== Chrm3 (Muscarinic acetylcholine receptor M3), Mus musculus [Q9ERZ3] ==

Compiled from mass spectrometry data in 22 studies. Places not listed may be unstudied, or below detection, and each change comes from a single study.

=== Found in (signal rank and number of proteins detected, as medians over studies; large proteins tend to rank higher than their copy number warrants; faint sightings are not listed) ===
- cortical neurons	no. 3500 of 8600 (1 study)
- glomerular endothelial cells	no. 2500 of 4000 (1 study)
- cortex	no. 3400 of 6700 (1 study)
- hippocampal neurons	no. 4300 of 8000 (1 study)
- prefrontal cortex	no. 3800 of 5600 (2 studies, 3400 to 4300)
- kidney glomerulus	no. 4900 of 8800 (1 study)
- cerebral cortex	no. 4400 of 6600 (3 studies, 3500 to 5800)
- spinal cord stem cell cultures	no. 4900 of 7700 (1 study)
- brain	no. 5500 of 9400 (3 studies, 4700 to 6800)
- hippocampus	no. 5000 of 7300 (3 studies, 4000 to 5600)

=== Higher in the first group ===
- brain of C57BL/6J mice | 4 weeks vs 1 week of age | 1.5x (n=9)

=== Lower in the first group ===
- corpus callosum of mice | lysolecithin lesion at 7 dpi vs no injection | quantified only in 0 dpi control (n=4)
- corpus callosum of mice | lysolecithin lesion at 14 dpi vs no injection | quantified only in 0 dpi control (n=5)

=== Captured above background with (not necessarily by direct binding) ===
- streptavidin pull-downs of V5-FZD4-BioID from mouse bEnd.3 brain endothelial cells vs streptavidin pull-downs of GFP-BioID from mouse bEnd.3 brain endothelial cells | FZD4-BioID pull-down vs GFP-BioID pull-down | quantified only in FZD4 bait (n=2)

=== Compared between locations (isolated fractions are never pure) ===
- Mus musculus | mesangial cells vs endothelial cells | quantified only in endothelial (n=5)
- Mus musculus | podocytes vs endothelial cells | quantified only in endothelial (n=5)

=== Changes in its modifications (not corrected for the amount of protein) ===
- S384 phosphorylation (Q9ERZ3): hippocampus of adult male C57BL/6N mice | pilocarpine-induced status epilepticus vs mock treatment, both 24 h after, diazepam given to both | 1.3x lower (n=4)
- S472 phosphorylation (Q9ERZ3): hippocampus of adult male C57BL/6N mice | pilocarpine-induced status epilepticus vs mock treatment, both 4 h after, diazepam given to both | 1.5x lower (n=4)
- S472 phosphorylation (Q9ERZ3): hippocampus of adult male C57BL/6N mice | pilocarpine-induced status epilepticus vs mock treatment, both 24 h after, diazepam given to both | 1.6x lower (n=4)
- S577 phosphorylation (Q9ERZ3): cortex of 4-6 week-old mice | TrkC D240A;D242A knock-in vs wild type | 1.4x higher (n=4)
- S577 phosphorylation (Q9ERZ3): cultured hippocampal neurons from mouse embryos (DIV21) | high KCl (56 mM, 5 min) vs low KCl (5.6 mM, 5 min) | 1.8x lower (n=4)
- S577 phosphorylation (Q9ERZ3): hippocampus of adult male C57BL/6N mice | pilocarpine-induced status epilepticus vs mock treatment, both 4 h after, diazepam given to both | 1.6x lower (n=4)
- T461 phosphorylation (Q9ERZ3): cortex of 4-6 week-old mice | TrkC D240A;D242A knock-in vs wild type | 1.4x higher (n=4)